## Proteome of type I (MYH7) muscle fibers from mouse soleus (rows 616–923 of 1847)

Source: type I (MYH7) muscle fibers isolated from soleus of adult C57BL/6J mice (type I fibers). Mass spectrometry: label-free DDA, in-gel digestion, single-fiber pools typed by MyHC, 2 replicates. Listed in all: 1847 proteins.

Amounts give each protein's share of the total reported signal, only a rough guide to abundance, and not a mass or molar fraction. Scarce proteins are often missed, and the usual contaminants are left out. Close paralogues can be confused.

  Uggt1 | 21 ppm
  Gfm1 | 21 ppm
  Tpp2 | 21 ppm
  Shmt2 | 21 ppm
  Fxr1 | 21 ppm
  Pacsin3 | 20 ppm
  Npepps | 20 ppm
  Sypl1 | 20 ppm
  Cmya5 | 20 ppm
  Timm9 | 20 ppm
  Aldh5a1 | 20 ppm
  Rpl5 | 20 ppm
  Psmb2 | 20 ppm
  Gcdh | 20 ppm
  Romo1 | 20 ppm
  Cav3 | 19 ppm
  Cfl1 | 19 ppm
  Rack1 | 19 ppm
  Eef1d | 19 ppm
  Cyb5b | 19 ppm
  Mrpl12 | 19 ppm
  Mtres1 | 19 ppm
  Coro6 | 19 ppm
  Gstp1/Gstp2 | 19 ppm
  Txn2 | 19 ppm
  Psmb7 | 18 ppm
  Fabp1 | 18 ppm
  Hacd1 | 18 ppm
  Cacnb3 | 18 ppm
  Dnajb4 | 18 ppm
  S100a6 | 18 ppm
  Atl2 | 18 ppm
  Amacr | 18 ppm
  Dctn2 | 18 ppm
  Ptges2 | 18 ppm
  Ethe1 | 17 ppm
  Dync1i2 | 17 ppm
  Cox7c | 17 ppm
  Pgam5 | 17 ppm
  Synj2bp | 17 ppm
  Mtfp1 | 17 ppm
  Rpl27 | 17 ppm
  Aldob | 17 ppm
  Acaa1a | 17 ppm
  Cisd2 | 17 ppm
  Dnpep | 17 ppm
  Cavin4 | 16 ppm
  Ywhab | 16 ppm
  Dnajb11 | 16 ppm
  Prkar2a | 16 ppm
  Ddost | 16 ppm
  Myh14 | 16 ppm
  Fahd1 | 16 ppm
  Endog | 16 ppm
  Vwa8 | 16 ppm
  Slc25a42 | 16 ppm
  Ppfia3 | 16 ppm
  Bag2 | 16 ppm
  Cse1l | 16 ppm
  Gpd2 | 16 ppm
  Ppia | 16 ppm
  Mthfd1 | 16 ppm
  Col1a1 | 15 ppm
  Rps12 | 15 ppm
  Psmd4 | 15 ppm
  Pdk4 | 15 ppm
  Glod4 | 15 ppm
  Wfs1 | 15 ppm
  Tmem65 | 15 ppm
  Eprs1 | 15 ppm
  Sirt5 | 15 ppm
  Actr1b | 15 ppm
  Pdia4 | 15 ppm
  Atad1 | 15 ppm
  Suox | 15 ppm
  Tomm40 | 15 ppm
  Mcee | 15 ppm
  Cul5 | 15 ppm
  Synpo2 | 15 ppm
  Txnrd2 | 15 ppm
  Gdi2 | 15 ppm
  Kyat3 | 14 ppm
  Coa3 | 14 ppm
  Rpl26 | 14 ppm
  Ppp2r2a | 14 ppm
  Prkaca/Prkacb | 14 ppm
  Echdc2 | 14 ppm
  Lrrc39 | 14 ppm
  Eif3l | 14 ppm
  Myh9 | 14 ppm
  Aldh7a1 | 14 ppm
  Hmox2 | 14 ppm
  Emc2 | 14 ppm
  Ptrh2 | 14 ppm
  Ssr4 | 14 ppm
  Nudt7 | 14 ppm
  Fth1 | 14 ppm
  Serhl | 14 ppm
  Dars1 | 14 ppm
  Esd | 14 ppm
  Ddx3x/D1Pas1 | 14 ppm
  Pcyox1 | 14 ppm
  Rps17 | 14 ppm
  Cdc42 | 13 ppm
  Nampt | 13 ppm, detected in 1 of 2
  Capn1 | 13 ppm
  Pgrmc2 | 13 ppm
  Gpd1 | 13 ppm
  Eif3f | 13 ppm
  Hbb-b1 | 13 ppm
  Hccs | 13 ppm
  Anxa1 | 13 ppm
  Speg | 13 ppm
  Dnaja3 | 13 ppm
  Padi2 | 13 ppm
  Nrap | 13 ppm
  Rpl9 | 13 ppm
  Dhodh | 13 ppm
  Prdx6 | 13 ppm
  Me3 | 13 ppm
  Rhoa | 13 ppm
  Dpysl2 | 13 ppm
  Tmed9 | 13 ppm
  Ucp3 | 13 ppm
  Elob | 12 ppm
  Vps35 | 12 ppm
  Iba57 | 12 ppm
  Timm8b | 12 ppm
  Dnaja1 | 12 ppm
  Adss1 | 12 ppm
  Csnk2a1 | 12 ppm
  Mtatp8 | 12 ppm
  Itgb1 | 12 ppm
  Cavin2 | 12 ppm
  Kars1 | 12 ppm
  Atad3a | 12 ppm
  Rdx | 12 ppm
  Arhgdia | 12 ppm
  Sptan1 | 12 ppm
  Ighg1 | 12 ppm
  Ociad1 | 12 ppm
  Mypn | 12 ppm
  Pgm5 | 12 ppm
  Chchd2 | 12 ppm
  Ppif | 12 ppm
  Tmem126a | 12 ppm
  Htra2 | 12 ppm
  Park7 | 12 ppm
  Pafah1b1 | 12 ppm
  Cops5 | 12 ppm
  Col6a1 | 12 ppm
  Acsf3 | 12 ppm
  Camk2a | 12 ppm
  Pxmp2 | 12 ppm
  Fmod | 12 ppm
  QNG1 | 11 ppm
  Akr1b1 | 11 ppm
  Msn | 11 ppm
  Ccdc90b | 11 ppm
  Pecr | 11 ppm
  Tmem11 | 11 ppm
  Rpl23a | 11 ppm
  Lrrc2 | 11 ppm
  Psmc1 | 11 ppm
  Napa | 11 ppm
  Pam16 | 11 ppm
  Rplp2 | 11 ppm
  Slc2a4 | 11 ppm
  Hmgcs2 | 11 ppm
  Rps15a | 11 ppm
  Capza1 | 11 ppm
  Ndufaf1 | 11 ppm
  Pdlim3 | 11 ppm
  Mix23 | 11 ppm
  Nccrp1 | 11 ppm
  Tmed7 | 11 ppm
  Igkv1-110 | 11 ppm
  Mrps23 | 11 ppm
  Rps11 | 11 ppm
  Nit2 | 11 ppm
  Cand1 | 11 ppm
  Lgals1 | 11 ppm
  Rtn3 | 11 ppm
  Gpx4 | 11 ppm
  Dap3 | 11 ppm
  Prxl2b | 10 ppm
  Rab5b | 10 ppm
  Zmpste24 | 10 ppm
  Pfn1 | 10 ppm
  Pnpt1 | 10 ppm
  Mrpl1 | 10 ppm
  Rps15 | 10 ppm
  Mrps22 | 10 ppm
  Actr2 | 10 ppm
  Rac1/Rac2/Rac3 | 10 ppm
  Mrpl37 | 10 ppm
  Arpc2 | 10 ppm
  Smdt1 | 10 ppm
  Lnpep | 9.9 ppm
  Eif2s2 | 9.9 ppm
  Fitm2 | 9.8 ppm
  Hmgb1 | 9.8 ppm
  Mlec | 9.8 ppm
  Cisd3 | 9.8 ppm
  Bag3 | 9.7 ppm
  Rap1a | 9.7 ppm
  Txnrd1 | 9.7 ppm
  Rps27 | 9.7 ppm
  Ganab | 9.7 ppm
  Mcur1 | 9.6 ppm
  Rps25 | 9.4 ppm
  Rpl8 | 9.4 ppm
  Arl8b | 9.4 ppm
  H1-0 | 9.3 ppm
  Nadk2 | 9.3 ppm
  Acsf2 | 9.3 ppm
  Ppp2r5a | 9.3 ppm
  Rdh14 | 9.3 ppm
  Atpaf1 | 9.3 ppm
  Hyou1 | 9.3 ppm
  Pdlim1 | 9.3 ppm
  Tfrc | 9.2 ppm
  Erp44 | 9.2 ppm
  Ctsb | 9.2 ppm
  Ndufaf4 | 9.2 ppm
  Camk2b | 9.2 ppm
  Rab7a | 9.2 ppm
  Eif2s3x | 9.2 ppm
  Lyrm4 | 9.2 ppm
  Ca2 | 9.2 ppm
  Mrps27 | 9.1 ppm
  Rtcb | 9.1 ppm
  Tkt | 9.1 ppm
  Mrpl46 | 9.1 ppm
  Cops4 | 9 ppm
  Dynlrb1 | 9 ppm
  Hal | 8.9 ppm
  Cand2 | 8.9 ppm
  Sptbn2 | 8.8 ppm
  Gfm2 | 8.8 ppm
  Col6a2 | 8.8 ppm
  Amy1/Amy2a5 | 8.8 ppm
  Atp6v1a | 8.8 ppm
  Ybx1 | 8.8 ppm
  Comt | 8.7 ppm
  Grhpr | 8.7 ppm
  Plpbp | 8.7 ppm
  Hnrnpa2b1 | 8.7 ppm
  Myl12b | 8.6 ppm
  Akr7a2 | 8.6 ppm
  Clpp | 8.6 ppm
  Zswim4 | 8.5 ppm
  Dag1 | 8.5 ppm
  Myh10 | 8.5 ppm
  Cops7a | 8.4 ppm
  Mrpl41 | 8.4 ppm
  Gsk3b | 8.4 ppm
  Glrx5 | 8.4 ppm
  Mrpl11 | 8.4 ppm
  S100a1 | 8.3 ppm
  Mrrf | 8.3 ppm
  Sgcb | 8.2 ppm
  Prdx4 | 8.2 ppm
  Ptgr3 | 8.1 ppm
  Rtn1 | 8.1 ppm
  Mpst | 8.1 ppm
  Phkb | 8 ppm
  Mrps30 | 8 ppm
  Tmem205 | 7.9 ppm
  Tars1 | 7.9 ppm
  Dmac1 | 7.9 ppm
  Rab21 | 7.8 ppm
  Ptcd3 | 7.8 ppm
  Sec22b | 7.8 ppm
  Ywhah | 7.7 ppm
  Arpc4 | 7.7 ppm
  Tmem43 | 7.7 ppm
  Preb | 7.7 ppm
  Nap1l4 | 7.7 ppm
  Lipe | 7.7 ppm
  Mrps26 | 7.6 ppm
  Smim12 | 7.6 ppm
  Fam136a | 7.6 ppm
  Dcakd | 7.6 ppm
  Flna | 7.6 ppm
  Pcmt1 | 7.6 ppm
  Apeh | 7.5 ppm
  Eif3h | 7.5 ppm
  Adh1 | 7.5 ppm
  Golgb1 | 7.5 ppm
  Erap1 | 7.4 ppm
  Scarb2 | 7.4 ppm
  Tmed1 | 7.4 ppm
  Ogn | 7.4 ppm
  Uqcc2 | 7.4 ppm
  Oxnad1 | 7.3 ppm
  Csnk2b | 7.3 ppm
  Hmgn2 | 7.3 ppm
  Mrpl13 | 7.3 ppm
  Ndufaf5 | 7.3 ppm
  Eif3b | 7.2 ppm
  Slc27a1 | 7.2 ppm
  Mrpl39 | 7.2 ppm
  Rpl31 | 7.2 ppm
  Slc44a2 | 7.2 ppm
  Serpinb6 | 7.1 ppm
  Nmnat3 | 7.1 ppm
  Dctn1 | 7.1 ppm